## ITM2C Integral membrane protein 2, Canis lupus [A0A5F4CPT4]

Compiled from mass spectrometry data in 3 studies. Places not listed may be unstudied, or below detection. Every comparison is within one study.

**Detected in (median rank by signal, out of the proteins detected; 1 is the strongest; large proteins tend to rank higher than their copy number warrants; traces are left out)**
cerebrospinal fluid; #230 of 1000 (1 study)
endothelial colony-forming cells; #3400 of 7200 (1 study)

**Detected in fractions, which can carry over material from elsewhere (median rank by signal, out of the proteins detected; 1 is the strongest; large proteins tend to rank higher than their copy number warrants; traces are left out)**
cerebrospinal fluid, depleted of abundant proteins; #250 of 1100 (1 study)

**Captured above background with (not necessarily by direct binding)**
claudin 10b pull-down vs GFP alone [anti-GFP pull-downs from MDCK-C7 cells expressing tagged human claudins or GFP]: quantified only in Claudin 10b (n=4)

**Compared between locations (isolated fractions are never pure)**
SEC fraction 3 vs SEC fraction 5 [pooled cerebrospinal fluid from dogs]: 18× lower (n=3)